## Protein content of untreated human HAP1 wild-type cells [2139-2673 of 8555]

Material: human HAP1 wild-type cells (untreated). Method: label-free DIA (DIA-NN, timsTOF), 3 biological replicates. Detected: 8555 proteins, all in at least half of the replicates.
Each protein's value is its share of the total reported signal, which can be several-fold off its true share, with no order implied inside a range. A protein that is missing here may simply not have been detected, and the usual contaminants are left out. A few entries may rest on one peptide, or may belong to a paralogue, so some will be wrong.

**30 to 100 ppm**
gene_name	description
AACS	Acetoacetyl-CoA synthetase
AAMP	Angio-associated migratory cell protein
AARSD1	Alanyl-tRNA editing protein Aarsd1
AATF	Protein AATF
ABCB6	ATP-binding cassette sub-family B member 6
ABCB7	Iron-sulfur clusters transporter ABCB7, mitochondrial
ABCC1	Multidrug resistance-associated protein 1
ABI1	Abl interactor 1
ACADSB	Short/branched chain specific acyl-CoA dehydrogenase, mitochondrial
ACADVL	Very long-chain specific acyl-CoA dehydrogenase, mitochondrial
ACOT13	Acyl-coenzyme A thioesterase 13
ACOX1	Peroxisomal acyl-coenzyme A oxidase 1
ACSL1	Long-chain-fatty-acid--CoA ligase 1
ACSL3	Fatty acid CoA ligase Acsl3
ADD3	Gamma-adducin
ADISSP	Adipose-secreted signaling protein
ADNP	Activity-dependent neuroprotector homeobox protein
AFDN	Afadin
AGA	N(4)-(beta-N-acetylglucosaminyl)-L-asparaginase
AIP	AH receptor-interacting protein
AKR1E2	1,5-anhydro-D-fructose reductase
AKT1	RAC-alpha serine/threonine-protein kinase
ALDH4A1	Delta-1-pyrroline-5-carboxylate dehydrogenase, mitochondrial
AMPD2	AMP deaminase 2
ANKHD1	Ankyrin repeat and KH domain-containing protein 1
ANXA4	Annexin A4
AP3D1	AP-3 complex subunit delta-1
APPL1	DCC-interacting protein 13-alpha
ARAF	Serine/threonine-protein kinase A-Raf
ARFGAP1	ADP-ribosylation factor GTPase-activating protein 1
ARHGAP35	Rho GTPase-activating protein 35
ARHGEF7	Rho guanine nucleotide exchange factor 7
ARID1A	AT-rich interactive domain-containing protein 1A
ARID3B	AT-rich interactive domain-containing protein 3B
ARPC1B	Actin-related protein 2/3 complex subunit 1B
ARRB2	Beta-arrestin-2
ATG3	Ubiquitin-like-conjugating enzyme ATG3
ATL3	Atlastin-3
ATP11C	Phospholipid-transporting ATPase IG
ATP13A1	Endoplasmic reticulum transmembrane helix translocase
ATP2B1	Plasma membrane calcium-transporting ATPase 1
ATP5MJ	ATP synthase F(0) complex subunit j, mitochondrial
AURKA	Aurora kinase A
BABAM2	BRISC and BRCA1-A complex member 2
BACC1	BPTF-associated chromatin complex component 1
BAZ2A	Bromodomain adjacent to zinc finger domain protein 2A
BCOR	BCL-6 corepressor
BDH2	Dehydrogenase/reductase SDR family member 6
BLM	RecQ-like DNA helicase BLM
BPHL	Serine hydrolase BPHL
BPNT1	3'(2'),5'-bisphosphate nucleotidase 1
BPNT2	Golgi-resident adenosine 3',5'-bisphosphate 3'-phosphatase
BPTF	Nucleosome-remodeling factor subunit BPTF
BRD2	Bromodomain-containing protein 2
BUB1B	Mitotic checkpoint serine/threonine-protein kinase BUB1 beta
BUD13	BUD13 homolog
BUD31	Protein BUD31 homolog
CA2	Carbonic anhydrase 2
CAPN2	Calpain-2 catalytic subunit
CASK	Peripheral plasma membrane protein CASK
CASP3	Caspase-3
CASP7	Caspase-7
CC2D1A	Coiled-coil and C2 domain-containing protein 1A
CCDC47	PAT complex subunit CCDC47
CCNA2	Cyclin-A2
CD2AP	CD2-associated protein
CDC20	Cell division cycle protein 20 homolog
CDC73	Parafibromin
CDCA7	Cell division cycle-associated protein 7
CDK5	Cyclin-dependent kinase 5
CDKAL1	Threonylcarbamoyladenosine tRNA methylthiotransferase
CENPV	Centromere protein V
CHCHD3	MICOS complex subunit MIC19
CHD3	Chromodomain-helicase-DNA-binding protein 3
CHEK2	Serine/threonine-protein kinase Chk2
CHMP2B	Charged multivesicular body protein 2b
CHMP5	Charged multivesicular body protein 5
CHURC1	Protein Churchill
CLASP1	CLIP-associating protein 1
CLASP2	CLIP-associating protein 2
CLCC1	Chloride channel CLIC-like protein 1
CLINT1	Clathrin interactor 1
CLP1	Polyribonucleotide 5'-hydroxyl-kinase Clp1
CLPB	Mitochondrial disaggregase
CLPP	ATP-dependent Clp protease proteolytic subunit, mitochondrial
CLU	Clusterin
CMC2	COX assembly mitochondrial protein 2 homolog
CMTR1	Cap-specific mRNA (nucleoside-2'-O-)-methyltransferase 1
COA7	Cytochrome c oxidase assembly factor 7
COG4	Conserved oligomeric Golgi complex subunit 4
COIL	Coilin
COPE	Coatomer subunit epsilon
COPS5	COP9 signalosome complex subunit 5
COX15	Heme A synthase COX15
CPOX	Oxygen-dependent coproporphyrinogen-III oxidase, mitochondrial
CRNKL1	Crooked neck-like protein 1
CSNK1E	Casein kinase I isoform epsilon
CSNK2A2	Casein kinase II subunit alpha'
CTNNB1	Catenin beta-1
CTSC	Dipeptidyl peptidase 1
CUEDC2	CUE domain-containing protein 2
CUL2	Cullin-2
CUTC	Copper homeostasis protein cutC homolog
CXADR	Coxsackievirus and adenovirus receptor
CYRIB	CYFIP-related Rac1 interactor B
CZIB	CXXC motif containing zinc binding protein
DACH1	Dachshund homolog 1
DCPS	m7GpppX diphosphatase
DCTN4	Dynactin subunit 4
DFFA	DNA fragmentation factor subunit alpha
DHRS4	Dehydrogenase/reductase SDR family member 4
DHRS7	Dehydrogenase/reductase SDR family member 7
DHX29	ATP-dependent RNA helicase DHX29
DHX37	Probable ATP-dependent RNA helicase DHX37
DMAP1	DNA methyltransferase 1-associated protein 1
DNAJC11	DnaJ homolog subfamily C member 11
DNAJC2	DnaJ homolog subfamily C member 2
DNAJC9	DnaJ homolog subfamily C member 9
DOCK7	Dedicator of cytokinesis protein 7
DPM1	Dolichol-phosphate mannosyltransferase subunit 1
DPPA4	Developmental pluripotency-associated protein 4
DPYSL4	Dihydropyrimidinase-related protein 4
DR1	Protein Dr1
DRAP1	Dr1-associated corepressor
DVL2	Segment polarity protein dishevelled homolog DVL-2
EARS2	Nondiscriminating glutamyl-tRNA synthetase EARS2, mitochondrial
EEA1	Early endosome antigen 1
EEFSEC	Selenocysteine-specific elongation factor
EFNB1	Ephrin-B1
EHD1	EH domain-containing protein 1
EIF1	Eukaryotic translation initiation factor 1
EIF2B2	Translation initiation factor eIF2B subunit beta
EIF4A2	Eukaryotic initiation factor 4A-II
ELP1	Elongator complex protein 1
ELP2	Elongator complex protein 2
EMC4	ER membrane protein complex subunit 4
EML4	Echinoderm microtubule-associated protein-like 4
ENDOG	Endonuclease G, mitochondrial
EPHA2	Ephrin type-A receptor 2
EPHX1	Epoxide hydrolase 1
EPPK1	Epiplakin
ERMN	Ermin
EXOC7	Exocyst complex component 7
EXOSC5	Exosome complex component RRP46
FAF2	FAS-associated factor 2
FAM3C	Protein FAM3C
FANCD2	Fanconi anemia group D2 protein
FAR1	Fatty acyl-CoA reductase 1
FDX1	Adrenodoxin, mitochondrial
FERMT1	Fermitin family homolog 1
FHL1	Four and a half LIM domains protein 1
FIP1L1	Pre-mRNA 3'-end-processing factor FIP1
FKBP2	Peptidyl-prolyl cis-trans isomerase FKBP2
FLOT2	Flotillin-2
FMR1	Fragile X messenger ribonucleoprotein 1
FN1	Fibronectin
FN3K	Fructosamine-3-kinase
FRG1	Protein FRG1
FUCA1	Tissue alpha-L-fucosidase
FXR2	RNA-binding protein FXR2
GAK	Cyclin-G-associated kinase
GALNT2	Polypeptide N-acetylgalactosaminyltransferase 2
GATD1	Glutamine amidotransferase-like class 1 domain-containing protein 1
GCDH	Glutaryl-CoA dehydrogenase, mitochondrial
GCFC2	Intron Large complex component GCFC2
GCLC	Glutamate--cysteine ligase catalytic subunit
GEMIN4	Gem-associated protein 4
GID8	Glucose-induced degradation protein 8 homolog
GINS3	DNA replication complex GINS protein PSF3
GIPC1	PDZ domain-containing protein GIPC1
GLS	Glutaminase kidney isoform, mitochondrial
GLUL	Glutamine synthetase
GMNN	Geminin
GMPPB	Mannose-1-phosphate guanylyltransferase catalytic subunit beta
GNA11	Guanine nucleotide-binding protein subunit alpha-11
GNAI1	Guanine nucleotide-binding protein G(i) subunit alpha-1
GPALPP1	GPALPP motifs-containing protein 1
GPC3	Glypican-3
GPCPD1	Glycerophosphocholine phosphodiesterase GPCPD1
GPM6A	Neuronal membrane glycoprotein M6-a
GRHPR	Glyoxylate reductase/hydroxypyruvate reductase
GSK3B	Glycogen synthase kinase-3 beta
GTF2F1	General transcription factor IIF subunit 1
GTF3C3	General transcription factor 3C polypeptide 3
GYS1	Glycogen [starch] synthase, muscle
HAGH	Hydroxyacylglutathione hydrolase, mitochondrial
HAUS5	HAUS augmin-like complex subunit 5
HBS1L	HBS1-like protein
HCCS	Holocytochrome c-type synthase
HDHD5	Haloacid dehalogenase-like hydrolase domain-containing 5
HEATR3	HEAT repeat-containing protein 3
HERC2	E3 ubiquitin-protein ligase HERC2
HEXB	Beta-hexosaminidase subunit beta
HGH1	Protein HGH1 homolog
HINT2	Adenosine 5'-monophosphoramidase HINT2
HIP1	Huntingtin-interacting protein 1
HJURP	Holliday junction recognition protein
HSF1	Heat shock factor protein 1
HSPA1L	Heat shock 70 kDa protein 1-like
HTT	Huntingtin
IDH3G	Isocitrate dehydrogenase [NAD] subunit gamma, mitochondrial
IGF2R	Cation-independent mannose-6-phosphate receptor
IGFBP2	Insulin-like growth factor-binding protein 2
IKBIP	Inhibitor of nuclear factor kappa-B kinase-interacting protein
ILVBL	2-hydroxyacyl-CoA lyase 2
IMPDH1	Inosine-5'-monophosphate dehydrogenase 1
INCENP	Inner centromere protein
INTS2	Integrator complex subunit 2
INTS3	Integrator complex subunit 3
INTS9	Integrator complex subunit 9
IPO8	Importin-8
IPO9	Importin-9
IQCB1	IQ calmodulin-binding motif-containing protein 1
IRF2BP1	Interferon regulatory factor 2-binding protein 1
ITCH	E3 ubiquitin-protein ligase Itchy homolog
ITFG1	T-cell immunomodulatory protein
ITPK1	Inositol-tetrakisphosphate 1-kinase
IVNS1ABP	Influenza virus NS1A-binding protein
KDM3B	Lysine-specific demethylase 3B
KIF1C	Kinesin-like protein KIF1C
KIF20A	Kinesin-like protein KIF20A
KIF22	Kinesin-like protein KIF22
KIF23	Kinesin-like protein KIF23
KLC2	Kinesin light chain 2
KNSTRN	Small kinetochore-associated protein
KNTC1	Kinetochore-associated protein 1
KPNA1	Importin subunit alpha-5
KRR1	KRR1 small subunit processome component homolog
KRT8	Keratin, type II cytoskeletal 8
LAMTOR2	Ragulator complex protein LAMTOR2
LANCL1	Glutathione S-transferase LANCL1
LCMT1	Leucine carboxyl methyltransferase 1
LIMA1	LIM domain and actin-binding protein 1
LIN7A	Protein lin-7 homolog A
LLPH	Protein LLP homolog
LPCAT1	Lysophosphatidylcholine acyltransferase 1
LSM1	U6 snRNA-associated Sm-like protein LSm1
LSM12	Protein LSM12
LSM2	U6 snRNA-associated Sm-like protein LSm2
LSM7	U6 snRNA-associated Sm-like protein LSm7
LTV1	Protein LTV1 homolog
LUC7L3	Luc7-like protein 3
M6PR	Cation-dependent mannose-6-phosphate receptor
MACROD1	ADP-ribose glycohydrolase MACROD1
MAGT1	Dolichyl-diphosphooligosaccharide--protein glycosyltransferase subunit MAGT1
MAK16	Protein MAK16 homolog
MAP1S	Microtubule-associated protein 1S
MAP3K4	Mitogen-activated protein kinase kinase kinase 4
MBD3	Methyl-CpG-binding domain protein 3
MCCC2	Methylcrotonoyl-CoA carboxylase beta chain, mitochondrial
MECP2	Methyl-CpG-binding protein 2
MED6	Mediator of RNA polymerase II transcription subunit 6
METAP2	Methionine aminopeptidase 2
MIEN1	Migration and invasion enhancer 1
MIF4GD	MIF4G domain-containing protein
MLEC	Malectin
MMS19	MMS19 nucleotide excision repair protein homolog
MON2	Protein MON2 homolog
MPHOSPH10	U3 small nucleolar ribonucleoprotein protein MPP10
MPHOSPH8	M-phase phosphoprotein 8
MPZL1	Myelin protein zero-like protein 1
MRPL11	Large ribosomal subunit protein uL11m
MRPL14	Large ribosomal subunit protein uL14m
MRPL16	Large ribosomal subunit protein uL16m
MRPL23	Large ribosomal subunit protein uL23m
MRPL37	Large ribosomal subunit protein mL37
MRPL38	Large ribosomal subunit protein mL38
MRPL50	Large ribosomal subunit protein mL50
MRPL57	Large ribosomal subunit protein mL63
MRPL58	Large ribosomal subunit protein mL62
MRPS15	Small ribosomal subunit protein uS15m
MRPS18B	Small ribosomal subunit protein mS40
MRPS26	Small ribosomal subunit protein mS26
MRPS5	Small ribosomal subunit protein uS5m
MRPS6	Small ribosomal subunit protein bS6m
MRPS9	Small ribosomal subunit protein uS9m
MT-ATP6	ATP synthase F(0) complex subunit a
MT1E	Metallothionein-1E
MTCH1	Mitochondrial carrier homolog 1
MTCL2	Microtubule cross-linking factor 2
MTR	Methionine synthase
MVD	Diphosphomevalonate decarboxylase
MYADM	Myeloid-associated differentiation marker
MYD88	Myeloid differentiation primary response protein MyD88
MYL3	Myosin light chain 3
MYO1C	Unconventional myosin-Ic
MYT1L	Myelin transcription factor 1-like protein
NACC1	Nucleus accumbens-associated protein 1
NARS2	Asparaginyl-tRNA synthetase
NCAPH2	Condensin-2 complex subunit H2
NCK1	SH2/SH3 adapter protein NCK1
NDUFA12	NADH dehydrogenase [ubiquinone] 1 alpha subcomplex subunit 12
NDUFA9	NADH dehydrogenase [ubiquinone] 1 alpha subcomplex subunit 9, mitochondrial
NDUFAF4	NADH dehydrogenase [ubiquinone] 1 alpha subcomplex assembly factor 4
NDUFB8	NADH dehydrogenase [ubiquinone] 1 beta subcomplex subunit 8, mitochondrial
NDUFS5	NADH dehydrogenase [ubiquinone] iron-sulfur protein 5
NEK9	Serine/threonine-protein kinase Nek9
NELFCD	Negative elongation factor C/D
NIT2	Omega-amidase NIT2
NMD3	60S ribosomal export protein NMD3
NME4	Nucleoside diphosphate kinase, mitochondrial
NOC3L	Nucleolar complex protein 3 homolog
NOL10	Nucleolar protein 10
NOL6	Nucleolar protein 6
NOP10	H/ACA ribonucleoprotein complex subunit 3
NOP53	Ribosome biogenesis protein NOP53
NOP9	Nucleolar protein 9
NPLOC4	Nuclear protein localization protein 4 homolog
NPM3	Nucleoplasmin-3
NPTN	Neuroplastin
NTPCR	Cancer-related nucleoside-triphosphatase
NUCKS1	Nuclear ubiquitous casein and cyclin-dependent kinase substrate 1
NUDT16L1	Tudor-interacting repair regulator protein
NUFIP1	FMR1-interacting protein NUFIP1
NUP62	Nuclear pore glycoprotein p62
NXF1	Nuclear RNA export factor 1
OCRL	Inositol polyphosphate 5-phosphatase OCRL
OFD1	Centriole and centriolar satellite protein OFD1
OSTC	Oligosaccharyltransferase complex subunit OSTC
OVCA2	Esterase OVCA2
OXA1L	Mitochondrial inner membrane protein OXA1L
P4HA1	Prolyl 4-hydroxylase subunit alpha-1
PAK1	Serine/threonine-protein kinase PAK 1
PAK1IP1	p21-activated protein kinase-interacting protein 1
PAK4	Serine/threonine-protein kinase PAK 4
PALLD	Palladin
PAM16	Mitochondrial import inner membrane translocase subunit TIM16
PAWR	PRKC apoptosis WT1 regulator protein
PEF1	Peflin
PEX14	Peroxisomal membrane protein PEX14
PHAX	Phosphorylated adapter RNA export protein
PHF14	PHD finger protein 14
PHKB	Phosphorylase b kinase regulatory subunit beta
PIK3C2A	Phosphatidylinositol 4-phosphate 3-kinase C2 domain-containing subunit alpha
PIK3R4	Phosphoinositide 3-kinase regulatory subunit 4
PIN4	Peptidyl-prolyl cis-trans isomerase NIMA-interacting 4
PITRM1	Presequence protease, mitochondrial
PKN2	Serine/threonine-protein kinase N2
PLCG1	1-phosphatidylinositol 4,5-bisphosphate phosphodiesterase gamma-1
PLD3	5'-3' exonuclease PLD3
PLOD2	Procollagen-lysine,2-oxoglutarate 5-dioxygenase 2
PM20D2	Xaa-Arg dipeptidase
PODXL	Podocalyxin
POGLUT3	Protein O-glucosyltransferase 3
POGZ	Pogo transposable element with ZNF domain
POLD3	DNA polymerase delta subunit 3
POLE3	DNA polymerase epsilon subunit 3
POLR1B	DNA-directed RNA polymerase I subunit RPA2
POLR1C	DNA-directed RNA polymerases I and III subunit RPAC1
POLR1D	DNA-directed RNA polymerases I and III subunit RPAC2
POLR1G	DNA-directed RNA polymerase I subunit RPA34
POLR2G	DNA-directed RNA polymerase II subunit RPB7
PPAN	Suppressor of SWI4 1 homolog
PPHLN1	Periphilin-1
PPIP5K2	Inositol hexakisphosphate and diphosphoinositol-pentakisphosphate kinase 2
PPM1B	Protein phosphatase 1B
PPP1R14B	Protein phosphatase 1 regulatory subunit 14B
PPP1R8	Nuclear inhibitor of protein phosphatase 1
PPP2R5E	Serine/threonine-protein phosphatase 2A 56 kDa regulatory subunit epsilon isoform
PPP4R1	Serine/threonine-protein phosphatase 4 regulatory subunit 1
PRC1	Protein regulator of cytokinesis 1
PRIM2	DNA primase large subunit
PRKACA	cAMP-dependent protein kinase catalytic subunit alpha
PRKAG1	5'-AMP-activated protein kinase subunit gamma-1
PRKAR1A	cAMP-dependent protein kinase type I-alpha regulatory subunit
PRKCI	Protein kinase C iota type
PRKD2	Serine/threonine-protein kinase D2
PROCR	Endothelial protein C receptor
PRPF38A	Pre-mRNA-splicing factor 38A
PSEN1	Presenilin-1
PSME2	Proteasome activator complex subunit 2
PSMG3	Proteasome assembly chaperone 3
PTCD3	Small ribosomal subunit protein mS39
PTGFRN	Prostaglandin F2 receptor negative regulator
PTGR1	Prostaglandin reductase 1
PTPN1	Tyrosine-protein phosphatase non-receptor type 1
PTPN2	Tyrosine-protein phosphatase non-receptor type 2
PUM3	Pumilio homolog 3
PUS1	Pseudouridylate synthase 1 homolog
RAB1A	Ras-related protein Rab-1A
RAB3GAP1	Rab3 GTPase-activating protein catalytic subunit
RAB9A	Ras-related protein Rab-9A
RABGGTB	Geranylgeranyl transferase type-2 subunit beta
RAD18	E3 ubiquitin-protein ligase RAD18
RAP1B	Ras-related protein Rap-1b
RBBP5	Retinoblastoma-binding protein 5
RBFOX2	RNA binding protein fox-1 homolog 2
RBM15	RNA-binding protein 15
RBM17	Splicing factor 45
RBM22	Pre-mRNA-splicing factor RBM22
RBP1	Retinol-binding protein 1
REEP5	Receptor expression-enhancing protein 5
RFC1	Replication factor C subunit 1
RIOK2	Serine/threonine-protein kinase RIO2
RIPOR1	Rho family-interacting cell polarization regulator 1
RMDN1	Regulator of microtubule dynamics protein 1
RNF2	E3 ubiquitin-protein ligase RING2
RNF20	E3 ubiquitin-protein ligase BRE1A
ROBO1	Roundabout homolog 1
RP2	Protein XRP2
RPAP1	RNA polymerase II-associated protein 1
RPAP3	RNA polymerase II-associated protein 3
RPF2	Ribosome production factor 2 homolog
RPIA	Ribose-5-phosphate isomerase
RPP30	Ribonuclease P protein subunit p30
RSF1	Remodeling and spacing factor 1
RSU1	Ras suppressor protein 1
RUFY1	RUN and FYVE domain-containing protein 1
SAMD1	Sterile alpha motif domain-containing protein 1
SAP30BP	SAP30-binding protein
SBNO1	Protein strawberry notch homolog 1
SCARB2	Lysosome membrane protein 2
SCLT1	Sodium channel and clathrin linker 1
SCO2	Protein SCO2 homolog, mitochondrial
SEC16A	Protein transport protein Sec16A
SEC24A	Protein transport protein Sec24A
SEC24B	Protein transport protein Sec24B
SEC62	Translocation protein SEC62
SEC63	Translocation protein SEC63 homolog
SELENOH	Selenoprotein H
SH3BP4	SH3 domain-binding protein 4
SHCBP1	SHC SH2 domain-binding protein 1
SHMT1	Serine hydroxymethyltransferase, cytosolic
SHPK	Sedoheptulokinase
SKIC3	Superkiller complex protein 3
SLAIN2	SLAIN motif-containing protein 2
SLC16A3	Monocarboxylate transporter 4
SLC25A22	Mitochondrial glutamate carrier 1
SLC25A24	Mitochondrial adenyl nucleotide antiporter SLC25A24
SLC25A33	Solute carrier family 25 member 33
SLC27A4	Long-chain fatty acid transport protein 4
SLC39A10	Zinc transporter ZIP10
SLC7A1	High affinity cationic amino acid transporter 1
SLFN11	Schlafen family member 11
SLK	STE20-like serine/threonine-protein kinase
SMARCD1	SWI/SNF-related matrix-associated actin-dependent regulator of chromatin subfamily D member 1
SMARCE1	SWI/SNF-related matrix-associated actin-dependent regulator of chromatin subfamily E member 1
SMCHD1	Structural maintenance of chromosomes flexible hinge domain-containing protein 1
SMN1	Survival motor neuron protein
SMPD4	Sphingomyelin phosphodiesterase 4
SMYD5	Protein-lysine N-trimethyltransferase SMYD5
SNAP29	Synaptosomal-associated protein 29
SNX27	Sorting nexin-27
SNX5	Sorting nexin-5
SNX6	Sorting nexin-6
SORBS3	Vinexin
SPNS1	Protein spinster homolog 1
STAM	Signal transducing adapter molecule 1
STAMBP	STAM-binding protein
STRIP1	Striatin-interacting protein 1
STX7	Syntaxin-7
STXBP1	Syntaxin-binding protein 1
SUMO1	Small ubiquitin-related modifier 1
SWAP70	Switch-associated protein 70
SYAP1	Synapse-associated protein 1
SYMPK	Symplekin
SYNE2	Nesprin-2
SYNGR2	Synaptogyrin-2
TAF2	Transcription initiation factor TFIID subunit 2
TAF9B	Transcription initiation factor TFIID subunit 9B
TAX1BP3	Tax1-binding protein 3
TBC1D15	TBC1 domain family member 15
TBCC	Tubulin-specific chaperone C
TBKBP1	TANK-binding kinase 1-binding protein 1
TBL1XR1	F-box-like/WD repeat-containing protein TBL1XR1
TBL2	Transducin beta-like protein 2
TEX10	Testis-expressed protein 10
TEX264	Testis-expressed protein 264
TFIP11	Tuftelin-interacting protein 11
TGFB1	Transforming growth factor beta-1 proprotein
THEM6	Protein THEM6
THOC1	THO complex subunit 1
THOC6	THO complex subunit 6
THYN1	Thymocyte nuclear protein 1
TIMELESS	Protein timeless homolog
TIMM50	Mitochondrial import inner membrane translocase subunit TIM50
TJP1	Tight junction protein 1
TLN2	Talin-2
TMED4	Transmembrane emp24 domain-containing protein 4
TMEM123	Porimin
TMEM167A	Protein kish-A
TMEM43	Transmembrane protein 43
TMEM70	Transmembrane protein 70, mitochondrial
TMX3	Protein disulfide-isomerase TMX3
TNKS1BP1	182 kDa tankyrase-1-binding protein
TNPO3	Transportin-3
TPP1	Tripeptidyl-peptidase 1
TRABD	TraB domain-containing protein
TRMT2A	tRNA (uracil-5-)-methyltransferase homolog A
TRNT1	CCA tRNA nucleotidyltransferase 1, mitochondrial
TSNAX	Translin-associated protein X
TTC4	Tetratricopeptide repeat protein 4
TTN	Titin
TUBA1A	Tubulin alpha-1A chain
TUT7	Terminal uridylyltransferase 7
TWF2	Twinfilin-2
UAP1	UDP-N-acetylhexosamine pyrophosphorylase
UBE2E1	Ubiquitin-conjugating enzyme E2 E1
UBE2G2	Ubiquitin-conjugating enzyme E2 G2
UBE2Z	Ubiquitin-conjugating enzyme E2 Z
UBE4B	Ubiquitin conjugation factor E4 B
UBQLN2	Ubiquilin-2
UBR7	Putative E3 ubiquitin-protein ligase UBR7
UFM1	Ubiquitin-fold modifier 1
UNC45A	Protein unc-45 homolog A
UPF3B	Regulator of nonsense transcripts 3B
UQCRQ	Cytochrome b-c1 complex subunit 8
USP15	Ubiquitin carboxyl-terminal hydrolase 15
USP48	Ubiquitin carboxyl-terminal hydrolase 48
UTP14A	U3 small nucleolar RNA-associated protein 14 homolog A
UTP6	U3 small nucleolar RNA-associated protein 6 homolog
VAPB	Vesicle-associated membrane protein-associated protein B/C
VKORC1	Vitamin K epoxide reductase complex subunit 1
VMP1	Vacuole membrane protein 1
VPS25	Vacuolar protein-sorting-associated protein 25
WAPL	Wings apart-like protein homolog
WASF2	Actin-binding protein WASF2
WASL	Actin nucleation-promoting factor WASL
WBP2	WW domain-binding protein 2
WDR74	WD repeat-containing protein 74
WDR76	WD repeat-containing protein 76
WNK1	Serine/threonine-protein kinase WNK1
WRNIP1	ATPase WRNIP1
YES1	Tyrosine-protein kinase Yes
YME1L1	ATP-dependent zinc metalloprotease YME1L1
YTHDC1	YTH domain-containing protein 1
YTHDC2	3'-5' RNA helicase YTHDC2
YY1	Transcriptional repressor protein YY1
ZMYM3	Zinc finger MYM-type protein 3
ZNF280C	Zinc finger protein 280C
ZNF428	Zinc finger protein 428
ZNF512	Zinc finger protein 512
ZNF598	E3 ubiquitin-protein ligase ZNF598
ZNF638	Zinc finger protein 638
ZNF787	Zinc finger protein 787